Escherichia coli Ec775 TMN-selected variant biofilms: TMN exposure versus water

Biofilms of a rifampicin-resistant variant selected from E. coli strain Ec775 after a month of exposure to the biocide TMN were grown for 72 h. They were then given either TMN at its minimum inhibitory concentration (6.67 mg/L) or water for 24 h at 20 °C. TMN, N-(3-aminopropyl)-N-dodecylpropane-1,3-diamine, is a cationic amine disinfectant used in food processing that acts on the bacterial envelope.

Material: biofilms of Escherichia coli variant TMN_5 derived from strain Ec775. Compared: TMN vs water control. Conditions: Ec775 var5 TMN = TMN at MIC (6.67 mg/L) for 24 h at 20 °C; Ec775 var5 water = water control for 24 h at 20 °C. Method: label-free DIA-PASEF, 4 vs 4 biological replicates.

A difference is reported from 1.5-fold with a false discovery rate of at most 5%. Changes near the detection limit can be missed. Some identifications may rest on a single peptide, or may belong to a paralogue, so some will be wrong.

Of 2528 proteins compared, 1 was higher and none lower in “Ec775 var5 TMN” than in “Ec775 var5 water”.

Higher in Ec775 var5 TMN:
Gene	Description	Fold	Same direction in
ycfJ	Uncharacterized protein YcfJ	4.9×	4/4

The protein that passed the test, the uncharacterized protein YcfJ, rises on TMN exposure. Its function is not known.